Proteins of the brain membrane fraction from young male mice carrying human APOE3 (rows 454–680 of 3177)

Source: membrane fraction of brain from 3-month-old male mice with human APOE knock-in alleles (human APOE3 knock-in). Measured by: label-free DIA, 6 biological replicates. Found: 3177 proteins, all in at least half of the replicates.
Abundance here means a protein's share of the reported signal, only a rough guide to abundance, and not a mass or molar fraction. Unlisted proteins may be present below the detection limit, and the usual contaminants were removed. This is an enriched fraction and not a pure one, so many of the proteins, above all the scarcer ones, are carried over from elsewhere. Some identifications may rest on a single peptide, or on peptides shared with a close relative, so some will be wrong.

454. Grin1 – Glutamate receptor ionotropic, NMDA 1	0.035%, annotated in: cell membrane and postsynaptic cell membrane
455. Epb41l1 – Band 4.1-like protein 1	0.035%, annotated in: cytoplasm and cytoskeleton
456. Rps25 – Small ribosomal subunit protein eS25	0.035%, annotated in: cytoplasm
457. Ppp1r1b – Protein phosphatase 1 regulatory subunit 1B	0.035%, annotated in: cytoplasm
458. Atp6ap1 – V-type proton ATPase subunit S1	0.035%, annotated in: endoplasmic reticulum and cytoplasmic vesicle
459. Samm50 – Sorting and assembly machinery component 50 homolog	0.035%, annotated in: mitochondrion and cytoplasm
460. Gmpr – GMP reductase 1	0.035%
461. Oxct1 – Succinyl-CoA:3-ketoacid coenzyme A transferase 1, mitochondrial	0.035%, annotated in: mitochondrion
462. Rpl18 – Large ribosomal subunit protein eL18	0.034%, annotated in: cytoplasm and cytosol
463. Dlg2 – Disks large homolog 2	0.034%, annotated in: cell membrane and postsynaptic density
464. Cdh13 – Cadherin-13	0.034%, annotated in: cell membrane and cytoplasm
465. Adam22 – Disintegrin and metalloproteinase domain-containing protein 22	0.034%, annotated in: cell membrane and cell projection
466. Pvalb – Parvalbumin alpha	0.034%
467. Tmod2 – Tropomodulin-2	0.034%, annotated in: cytoplasm and cytoskeleton
468. Mtatp8 – ATP synthase F(0) complex subunit 8	0.034%, annotated in: mitochondrion
469. Slc32a1 – Vesicular inhibitory amino acid transporter	0.034%, annotated in: cytoplasmic vesicle membrane and presynapse
470. Rpl12 – Large ribosomal subunit protein uL11	0.034%, annotated in: cytoplasm
471. Tagln3 – Transgelin-3	0.034%
472. Cd81 – CD81 antigen	0.034%, annotated in: cell membrane and basolateral cell membrane
473. Ca2 – Carbonic anhydrase 2	0.034%, annotated in: cytoplasm and cell membrane
474. Asap1 – Arf-GAP with SH3 domain, ANK repeat and PH domain-containing protein 1	0.033%, annotated in: cytoplasm and membrane
475. Uchl1 – Ubiquitin carboxyl-terminal hydrolase isozyme L1	0.033%, annotated in: cytoplasm and endoplasmic reticulum
476. Actr1a – Alpha-centractin	0.033%, annotated in: cytoplasm and cytoskeleton
477. Etfb – Electron transfer flavoprotein subunit beta	0.033%, annotated in: mitochondrion
478. Slc44a1 – Choline transporter-like protein 1	0.033%, annotated in: cell membrane and mitochondrion
479. Extl1 – Exostosin-like 1	0.033%, seen in 3 of 6, annotated in: endoplasmic reticulum
480. Col1a1 – Collagen alpha-1(I) chain	0.033%, annotated in: secreted and extracellular space
481. Ppp1ca – Serine/threonine-protein phosphatase PP1-alpha catalytic subunit	0.033%, annotated in: cytoplasm and nucleus
482. Opalin – Opalin	0.033%, annotated in: cell membrane
483. Adam23 – Disintegrin and metalloproteinase domain-containing protein 23	0.033%, annotated in: cell membrane and secreted
484. Gng3 – Guanine nucleotide-binding protein G(I)/G(S)/G(O) subunit gamma-3	0.033%, annotated in: cell membrane
485. Rpl6 – Large ribosomal subunit protein eL6	0.033%, annotated in: cytoplasm and cytosol
486. Hnrnpl – Heterogeneous nuclear ribonucleoprotein L	0.033%, annotated in: nucleus and nucleoplasm
487. Rps16 – Small ribosomal subunit protein uS9	0.033%, annotated in: cytoplasm and nucleus
488. Prxl2a – Peroxiredoxin-like 2A	0.033%, annotated in: cytoplasm and secreted
489. Myl12b – Myosin regulatory light chain 12B	0.033%
490. Cct3 – T-complex protein 1 subunit gamma	0.032%, annotated in: cytoplasm
491. Vcp – Transitional endoplasmic reticulum ATPase	0.032%, annotated in: cytoplasm and cytosol
492. Mgst3 – Glutathione S-transferase 3, mitochondrial	0.032%, annotated in: mitochondrion
493. Camkv – CaM kinase-like vesicle-associated protein	0.032%, annotated in: cell membrane and cytoplasmic vesicle membrane
494. Maoa – Amine oxidase [flavin-containing] A	0.032%, annotated in: mitochondrion
495. Rab37 – Ras-related protein Rab-37	0.032%, annotated in: cytoplasmic vesicle and cell projection
496. Hnrnpdl – Heterogeneous nuclear ribonucleoprotein D-like	0.032%, annotated in: nucleus and cytoplasm
497. Etfa – Electron transfer flavoprotein subunit alpha, mitochondrial	0.032%, annotated in: mitochondrion
498. Atp6v1f – V-type proton ATPase subunit F	0.032%, annotated in: cytoplasmic vesicle and secretory vesicle
499. Rps9 – Small ribosomal subunit protein uS4	0.032%, annotated in: cytoplasm and nucleus
500. Wdr1 – WD repeat-containing protein 1	0.032%, annotated in: cytoplasm and cytoskeleton
501. Srcin1 – SRC kinase signaling inhibitor 1	0.032%, annotated in: cytoplasm and cytoskeleton
502. Sccpdh – Saccharopine dehydrogenase-like oxidoreductase	0.032%
503. Lmnb1 – Lamin-B1	0.032%, annotated in: nucleus
504. Rph3a – Rabphilin-3A	0.032%, annotated in: cytoplasmic vesicle and secretory vesicle
505. Gpi – Glucose-6-phosphate isomerase	0.032%, annotated in: cytoplasm and secreted
506. Uba1 – Ubiquitin-like modifier-activating enzyme 1	0.032%, annotated in: cytoplasm and mitochondrion
507. Myef2 – Myelin expression factor 2	0.032%, annotated in: nucleus
508. Ppp3r1 – Calcineurin subunit B type 1	0.031%, annotated in: cytoplasm and cytosol
509. Cacna2d1 – Voltage-dependent calcium channel subunit alpha-2/delta-1	0.031%, annotated in: membrane and cell membrane
510. Cntnap1 – Contactin-associated protein 1	0.031%, annotated in: membrane and cell junction
511. Dnm1l – Dynamin-1-like protein	0.031%, annotated in: cytoplasm and cytosol
512. Mtch1 – Mitochondrial carrier homolog 1	0.031%, annotated in: mitochondrion
513. Gatd3 – Glutamine amidotransferase-like class 1 domain-containing protein 3, mitochondrial	0.031%, annotated in: mitochondrion
514. Rps28 – Small ribosomal subunit protein eS28	0.031%, annotated in: cytoplasm and cytosol
515. Dclk1 – Serine/threonine-protein kinase DCLK1	0.031%
516. Mtnd1 – NADH-ubiquinone oxidoreductase chain 1	0.03%, annotated in: mitochondrion
517. Rdx – Radixin	0.03%, annotated in: cell membrane and cytoplasm
518. Chchd3 – MICOS complex subunit Mic19	0.03%, annotated in: mitochondrion and cytoplasm
519. Actr2 – Actin-related protein 2	0.03%, annotated in: cytoplasm and cytoskeleton
520. Cdh2 – Cadherin-2	0.03%, annotated in: cell membrane and sarcolemma
521. Rap2c – Ras-related protein Rap-2c	0.03%, annotated in: cytoplasm and recycling endosome membrane
522. Rpl4 – Large ribosomal subunit protein uL4	0.03%, annotated in: cytoplasm
523. Pacsin1 – Protein kinase C and casein kinase substrate in neurons protein 1	0.03%, annotated in: cytoplasm and cell projection
524. Cox6c – Cytochrome c oxidase subunit 6C	0.03%, annotated in: mitochondrion
525. Atp6v1d – V-type proton ATPase subunit D	0.03%, annotated in: membrane and cytoplasmic vesicle
526. Srsf7 – Serine/arginine-rich splicing factor 7	0.03%, annotated in: nucleus and cytoplasm
527. Pafah1b2 – Platelet-activating factor acetylhydrolase IB subunit alpha2	0.03%, annotated in: cytoplasm
528. Synj1 – Synaptojanin-1	0.03%, annotated in: cytoplasm and perinuclear region
529. Aqp4 – Aquaporin-4	0.03%, annotated in: cell membrane and basolateral cell membrane
530. Nlgn2 – Neuroligin-2	0.03%, annotated in: cell membrane and postsynaptic cell membrane
531. Bsg – Basigin	0.03%, annotated in: cell membrane and photoreceptor inner segment
532. Map4 – Microtubule-associated protein 4	0.029%, annotated in: cytoplasm and cytoskeleton
533. Tardbp – TAR DNA-binding protein 43	0.029%, annotated in: nucleus and cytoplasm
534. Ndufa5 – NADH dehydrogenase [ubiquinone] 1 alpha subcomplex subunit 5	0.029%, annotated in: mitochondrion
535. Hnrnpm – Heterogeneous nuclear ribonucleoprotein M	0.029%, annotated in: nucleus
536. Ctnna2 – Catenin alpha-2	0.029%, annotated in: cell membrane and cytoplasm
537. H1-2 – Histone H1.2	0.029%, seen in 3 of 6, annotated in: nucleus and chromosome
538. Slc30a3 – Probable proton-coupled zinc antiporter SLC30A3	0.029%, annotated in: cytoplasmic vesicle and secretory vesicle
539. Rplp2 – Large ribosomal subunit protein P2	0.029%
540. Hnrnph2 – Heterogeneous nuclear ribonucleoprotein H2	0.029%, annotated in: nucleus and nucleoplasm
541. Ddx17 – Probable ATP-dependent RNA helicase DDX17	0.029%, annotated in: nucleus and nucleolus
542. Arpc2 – Actin-related protein 2/3 complex subunit 2	0.029%, annotated in: cytoplasm and cytoskeleton
543. Homer1 – Homer protein homolog 1	0.029%, annotated in: cytoplasm and postsynaptic density
544. Lgi3 – Leucine-rich repeat LGI family member 3	0.029%, annotated in: secreted and cytoplasmic vesicle
545. Coro2b – Coronin-2B	0.029%, annotated in: cytoplasm and cytoskeleton
546. Rab3d – Ras-related protein Rab-3D	0.029%, annotated in: cell membrane
547. Slc12a2 – Solute carrier family 12 member 2	0.029%, annotated in: basolateral cell membrane
548. Atp4a – Potassium-transporting ATPase alpha chain 1	0.029%, annotated in: apical cell membrane
549. Cand1 – Cullin-associated NEDD8-dissociated protein 1	0.029%, annotated in: cytoplasm and nucleus
550. Rpl27 – Large ribosomal subunit protein eL27	0.029%, annotated in: cytoplasm and cytosol
551. Qdpr – Dihydropteridine reductase	0.029%
552. Ilf3 – Interleukin enhancer-binding factor 3	0.029%, annotated in: nucleus and nucleolus
553. H2ax – Histone H2AX	0.029%, seen in 3 of 6, annotated in: nucleus and chromosome
554. C1qbp – Complement component 1 Q subcomponent-binding protein, mitochondrial	0.029%, annotated in: mitochondrion and nucleus
555. Rap1a – Ras-related protein Rap-1A	0.028%, annotated in: cell membrane and cell junction
556. Arl8a – ADP-ribosylation factor-like protein 8A	0.028%, annotated in: late endosome membrane and lysosome
557. Rps3 – Small ribosomal subunit protein uS3	0.028%, annotated in: cytoplasm and nucleus
558. Prkacb – cAMP-dependent protein kinase catalytic subunit beta	0.028%, annotated in: cytoplasm and cell membrane
559. Kcnab2 – Voltage-gated potassium channel subunit beta-2	0.028%, annotated in: cytoplasm and membrane
560. Adcy5 – Adenylate cyclase type 5	0.028%, annotated in: cell membrane and cell projection
561. Flot1 – Flotillin-1	0.028%, annotated in: cell membrane and endosome
562. Icam5 – Intercellular adhesion molecule 5	0.028%, annotated in: membrane
563. Stip1 – Stress-induced-phosphoprotein 1	0.028%, annotated in: cytoplasm and nucleus
564. Ctnnd2 – Catenin delta-2	0.028%, annotated in: nucleus and cell junction
565. Pfkp – ATP-dependent 6-phosphofructokinase, platelet type	0.028%, annotated in: cytoplasm
566. Comtd1 – Catechol O-methyltransferase domain-containing protein 1	0.028%, annotated in: membrane
567. Rab6a – Ras-related protein Rab-6A	0.028%, annotated in: Golgi and cytoplasmic vesicle
568. Lamb2 – Laminin subunit beta-2	0.028%, annotated in: secreted and extracellular space
569. Lmna – Prelamin-A/C	0.028%, annotated in: nucleus and nucleoplasm
570. Vamp1 – Vesicle-associated membrane protein 1	0.027%, annotated in: cytoplasmic vesicle and secretory vesicle
571. Rps6 – Small ribosomal subunit protein eS6	0.027%, annotated in: cytoplasm and nucleus
572. Sfpq – Splicing factor, proline- and glutamine-rich	0.027%, annotated in: nucleus and cytoplasm
573. Hsd17b10 – 3-hydroxyacyl-CoA dehydrogenase type-2	0.027%, annotated in: mitochondrion
574. L1cam – Neural cell adhesion molecule L1	0.027%, annotated in: cell membrane and cell projection
575. Erc2 – ERC protein 2	0.027%, annotated in: cytoplasm and synapse
576. Mpp2 – MAGUK p55 subfamily member 2	0.027%, annotated in: cell projection and dendrite
577. Syncrip – Heterogeneous nuclear ribonucleoprotein Q	0.027%, annotated in: nucleus and nucleoplasm
578. Tspan7 – Tetraspanin-7	0.027%, annotated in: membrane
579. Hint1 – Adenosine 5'-monophosphoramidase HINT1	0.027%, annotated in: cytoplasm and nucleus
580. Srsf1 – Serine/arginine-rich splicing factor 1	0.027%, annotated in: cytoplasm and nucleus
581. Gk – Glycerol kinase	0.027%, annotated in: mitochondrion and nucleus
582. Plcb1 – 1-phosphatidylinositol 4,5-bisphosphate phosphodiesterase beta-1	0.027%, annotated in: nucleus and cytoplasm
583. Ncam2 – Neural cell adhesion molecule 2	0.027%, annotated in: cell membrane
584. Idh2 – Isocitrate dehydrogenase [NADP], mitochondrial	0.027%, annotated in: mitochondrion
585. Cox7a2 – Cytochrome c oxidase subunit 7A2, mitochondrial	0.027%, annotated in: mitochondrion
586. Macroh2a2 – Core histone macro-H2A.2	0.027%, annotated in: nucleus and chromosome
587. Ppib – Peptidyl-prolyl cis-trans isomerase B	0.027%, annotated in: endoplasmic reticulum and melanosome
588. Gap43 – Neuromodulin	0.027%, annotated in: cell membrane and cell projection
589. Ube2v2 – Ubiquitin-conjugating enzyme E2 variant 2	0.027%
590. Gpr158 – Metabotropic glycine receptor	0.027%, annotated in: cell membrane and postsynaptic cell membrane
591. Coro1a – Coronin-1A	0.027%, annotated in: cytoplasm and cytoskeleton
592. Endod1 – Endonuclease domain-containing 1 protein	0.026%, annotated in: secreted
593. Gdap1 – Ganglioside-induced differentiation-associated protein 1	0.026%, annotated in: mitochondrion and cytoplasm
594. Phyhipl – Phytanoyl-CoA hydroxylase-interacting protein-like	0.026%
595. Ncdn – Neurochondrin	0.026%, annotated in: cytoplasm and cytosol
596. Pygb – Glycogen phosphorylase, brain form	0.026%
597. Nckap1 – Nck-associated protein 1	0.026%, annotated in: cell membrane and cell projection
598. Actr1b – Beta-centractin	0.026%, annotated in: cytoplasm and cytoskeleton
599. Cspg5 – Chondroitin sulfate proteoglycan 5	0.026%, annotated in: cell membrane and synaptic cell membrane
600. Lancl2 – LanC-like protein 2	0.026%, annotated in: nucleus and cytoplasm
601. Lasp1 – LIM and SH3 domain protein 1	0.026%, annotated in: cytoplasm and cell cortex
602. Hspa4 – Heat shock 70 kDa protein 4	0.026%, annotated in: cytoplasm
603. Atp8a1 – Phospholipid-transporting ATPase IA	0.026%, annotated in: cytoplasmic vesicle and secretory vesicle
604. Hspa4l – Heat shock 70 kDa protein 4L	0.026%, annotated in: cytoplasm and nucleus
605. Rpl26 – Large ribosomal subunit protein uL24	0.026%, annotated in: cytoplasm
606. Col4a2 – Collagen alpha-2(IV) chain	0.026%, annotated in: secreted and extracellular space
607. Tmem11 – Transmembrane protein 11, mitochondrial	0.026%, annotated in: mitochondrion
608. Hnrnpul2 – Heterogeneous nuclear ribonucleoprotein U-like protein 2	0.026%, annotated in: nucleus
609. Hpcal4 – Hippocalcin-like protein 4	0.026%
610. Marcks – Myristoylated alanine-rich C-kinase substrate	0.026%, annotated in: cell membrane and cytoplasm
611. Gna13 – Guanine nucleotide-binding protein subunit alpha-13	0.026%, annotated in: membrane and melanosome
612. Phgdh – D-3-phosphoglycerate dehydrogenase	0.025%
613. Pdhx – Pyruvate dehydrogenase protein X component, mitochondrial	0.025%, annotated in: mitochondrion
614. Dpp10 – Inactive dipeptidyl peptidase 10	0.025%, annotated in: cell membrane
615. Elavl1 – ELAV-like protein 1	0.025%, annotated in: cytoplasm and nucleus
616. Nono – Non-POU domain-containing octamer-binding protein	0.025%, annotated in: nucleus and nucleolus
617. Acsl6 – Long-chain-fatty-acid--CoA ligase 6	0.025%, annotated in: mitochondrion and peroxisome
618. Cdipt – CDP-diacylglycerol--inositol 3-phosphatidyltransferase	0.025%, annotated in: endoplasmic reticulum and cell membrane
619. Gng2 – Guanine nucleotide-binding protein G(I)/G(S)/G(O) subunit gamma-2	0.025%, seen in 3 of 6, annotated in: cell membrane
620. Eef1g – Elongation factor 1-gamma	0.025%
621. Gprin1 – G protein-regulated inducer of neurite outgrowth 1	0.025%, annotated in: cell membrane and cell projection
622. Ank1 – Ankyrin-1	0.025%, annotated in: cytoplasm and cytoskeleton
623. Rpl7a – Large ribosomal subunit protein eL8	0.025%, annotated in: cytoplasm
624. Ctnnb1 – Catenin beta-1	0.025%, annotated in: cytoplasm and nucleus
625. Agk – Acylglycerol kinase, mitochondrial	0.025%, annotated in: mitochondrion
626. Slc6a17 – Sodium-dependent neutral amino acid transporter SLC6A17	0.025%, annotated in: cytoplasmic vesicle and secretory vesicle
627. Ppp1r9b – Neurabin-2	0.025%, annotated in: cytoplasm and cytoskeleton
628. Rps8 – Small ribosomal subunit protein eS8	0.025%, annotated in: cytoplasm and membrane
629. P4hb – Protein disulfide-isomerase	0.025%, annotated in: endoplasmic reticulum and melanosome
630. Rpl11 – Large ribosomal subunit protein uL5	0.025%, annotated in: nucleus and nucleolus
631. Dmtn – Dematin	0.024%, annotated in: cytoplasm and cytosol
632. Actn4 – Alpha-actinin-4	0.024%, annotated in: nucleus and cytoplasm
633. Hnrnpa0 – Heterogeneous nuclear ribonucleoprotein A0	0.024%, annotated in: nucleus
634. Ywhab – 14-3-3 protein beta/alpha	0.024%, annotated in: cytoplasm and melanosome
635. Lin7a – Protein lin-7 homolog A	0.024%, annotated in: cell membrane and basolateral cell membrane
636. Hnrnpab – Heterogeneous nuclear ribonucleoprotein A/B	0.024%, annotated in: nucleus and cytoplasm
637. Dhx9 – ATP-dependent RNA helicase A	0.024%, annotated in: nucleus and nucleoplasm
638. Vapb – Vesicle-associated membrane protein-associated protein B	0.024%, annotated in: endoplasmic reticulum
639. Dctn2 – Dynactin subunit 2	0.024%, annotated in: cytoplasm and cytoskeleton
640. Anks1b – Ankyrin repeat and sterile alpha motif domain-containing protein 1B	0.024%, annotated in: cytoplasm and nucleus
641. Dnajc5 – DnaJ homolog subfamily C member 5	0.024%, annotated in: cytoplasm and cytosol
642. Tmpo – Lamina-associated polypeptide 2, isoforms beta/delta/epsilon/gamma	0.024%, annotated in: nucleus and chromosome
643. Usp5 – Ubiquitin carboxyl-terminal hydrolase 5	0.024%, annotated in: cytoplasm and stress granule
644. Ndrg1 – Protein NDRG1	0.024%, annotated in: cytoplasm and cytosol
645. Cttn – Src substrate cortactin	0.024%, annotated in: cytoplasm and cytoskeleton
646. Ap1b1 – AP-1 complex subunit beta-1	0.024%, annotated in: cytoplasmic vesicle and clathrin-coated vesicle membrane
647. Cct2 – T-complex protein 1 subunit beta	0.024%, annotated in: cytoplasm
648. Mtfp1 – Mitochondrial fission process protein 1	0.024%, annotated in: mitochondrion
649. Mecp2 – Methyl-CpG-binding protein 2	0.024%, annotated in: nucleus
650. Rps13 – Small ribosomal subunit protein uS15	0.024%, annotated in: cytoplasm and nucleus
651. Cct8 – T-complex protein 1 subunit theta	0.024%, annotated in: cytoplasm and cytoskeleton
652. Kctd12 – BTB/POZ domain-containing protein KCTD12	0.024%, annotated in: presynaptic cell membrane and postsynaptic cell membrane
653. Pfkm – ATP-dependent 6-phosphofructokinase, muscle type	0.024%, annotated in: cytoplasm and cell projection
654. Rack1 – Small ribosomal subunit protein RACK1	0.024%, annotated in: cell membrane and cytoplasm
655. Snrpd3 – Small nuclear ribonucleoprotein Sm D3	0.024%, annotated in: cytoplasm and cytosol
656. Gnal – Guanine nucleotide-binding protein G(olf) subunit alpha	0.024%, annotated in: cell membrane
657. Atp5mj – ATP synthase F(0) complex subunit j, mitochondrial	0.024%, annotated in: mitochondrion
658. Lxn – Latexin	0.024%, annotated in: cytoplasm
659. Pdxk – Pyridoxal kinase	0.023%, annotated in: cytoplasm and cytosol
660. Pdia6 – Protein disulfide-isomerase A6	0.023%, annotated in: endoplasmic reticulum and cell membrane
661. Maob – Amine oxidase [flavin-containing] B	0.023%, annotated in: mitochondrion
662. Lin7c – Protein lin-7 homolog C	0.023%, annotated in: cell membrane and basolateral cell membrane
663. Iqsec2 – IQ motif and SEC7 domain-containing protein 2	0.023%, annotated in: cytoplasm
664. Rps14 – Small ribosomal subunit protein uS11	0.023%, annotated in: cytoplasm and nucleus
665. Clta – Clathrin light chain A	0.023%, annotated in: cytoplasmic vesicle membrane and membrane
666. Rap2a – Ras-related protein Rap-2a	0.023%, annotated in: midbody and cell projection
667. Csrp1 – Cysteine and glycine-rich protein 1	0.023%, annotated in: nucleus
668. Rab18 – Ras-related protein Rab-18	0.023%, annotated in: endoplasmic reticulum and Golgi
669. Dgkb – Diacylglycerol kinase beta	0.023%, annotated in: postsynaptic cell membrane and cell membrane
670. Vps35 – Vacuolar protein sorting-associated protein 35	0.023%, annotated in: cytoplasm and membrane
671. Aifm1 – Apoptosis-inducing factor 1, mitochondrial	0.023%, annotated in: mitochondrion and cytoplasm
672. Ppfia3 – Liprin-alpha-3	0.023%, annotated in: cytoplasm and cytoplasmic vesicle
673. Rhog – Rho-related GTP-binding protein RhoG	0.023%, annotated in: cell membrane
674. Alb – Albumin	0.023%, annotated in: secreted
675. Ddx39b – Spliceosome RNA helicase Ddx39b	0.023%, annotated in: nucleus and cytoplasm
676. Hsd17b12 – Very-long-chain 3-oxoacyl-CoA reductase	0.023%, annotated in: endoplasmic reticulum
677. Arpc1a – Actin-related protein 2/3 complex subunit 1A	0.023%, annotated in: cytoplasm and cytoskeleton
678. Txn – Thioredoxin	0.023%, annotated in: nucleus and cytoplasm
679. Atad3a – ATPase family AAA domain-containing protein 3A	0.023%, annotated in: mitochondrion
680. Afg3l2 – Mitochondrial inner membrane m-AAA protease component AFG3L2	0.023%, annotated in: mitochondrion